Title: Macro domain-containing protein (VIT_13s0067g02950), Vitis vinifera

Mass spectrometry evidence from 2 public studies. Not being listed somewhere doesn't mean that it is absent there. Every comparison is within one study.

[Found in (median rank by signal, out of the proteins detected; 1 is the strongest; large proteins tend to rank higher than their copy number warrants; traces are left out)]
- berry mesocarp — #580 of 1400 (1 study)
- leaf petiole (Vitis vinifera with Grapevine red blotch virus) — #1100 of 4000 (1 study)
- leaf petiole — #1200 of 3900 (1 study)
- leaf — #1100 of 2900 (1 study)
- leaf (Vitis vinifera with Grapevine red blotch virus) — #1200 of 3000 (1 study)
- young leaf (Vitis vinifera with Grapevine red blotch virus) — #1300 of 2400 (1 study)
- young leaf — #1500 of 2400 (1 study)

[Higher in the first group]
- veraison vs pre-veraison — berry mesocarp of Niagara Rosada grapevine — 2.1-fold (n=3)
- post-veraison vs pre-veraison — berry mesocarp of Niagara Rosada grapevine — 2-fold (n=3)